**Drosophila melanogaster Dmel\CG9330 (ATP-binding cassette sub-family F member 3)**

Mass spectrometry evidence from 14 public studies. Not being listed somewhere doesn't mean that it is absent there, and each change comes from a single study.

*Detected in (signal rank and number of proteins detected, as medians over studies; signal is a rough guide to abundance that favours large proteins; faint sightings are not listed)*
- S2R+ cells — rank 910 of 4200 (1 study)
- testis — rank 1100 of 5700 (1 study)
- embryo — rank 640 of 1600 (1 study)
- S2 cells — rank 730 of 1400 (1 study)
- S2 cells (Drosophila melanogaster with Cricket paralysis virus) — rank 790 of 1400 (1 study)
- prepupa — rank 2000 of 6900 (1 study)
- midgut — rank 1700 of 2400 (1 study)
- larva — rank 2500 of 5100 (2 studies, 2200 to 2900)
- head — rank 2800 of 5800 (2 studies, 2600 to 3100)

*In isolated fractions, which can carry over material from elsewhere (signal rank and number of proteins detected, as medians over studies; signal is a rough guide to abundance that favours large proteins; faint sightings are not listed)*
- L2-4 cells, soluble nuclear extract — rank 600 of 3800 (1 study)
- L2-4 cells, chromatin — rank 880 of 3400 (1 study)
- S2 cells, lipid droplets — rank 1000 of 4100 (1 study)
- L2-4 cells, membranes — rank 1100 of 3900 (1 study)

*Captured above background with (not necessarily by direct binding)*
- NeutrAvidin pull-downs of biotinylated proteins from fat body of Drosophila melanogaster larvae 0 h after wing imaginal disc ablation; cytosolic V5-TurboID vs lacZ without TurboID: 3.6× (n=3)
- nucleic acid affinity pull-downs from lysates of Drosophila melanogaster S2 cells; 2'5'OA vs ATP: 260× (n=4)
- streptavidin pull-downs from testes lysates of Drosophila expressing GFP nanobody-TurboID; Cmb:GFP with GFP nanobody-TurboID vs flies without Cmb:GFP: 2.6× (n=3)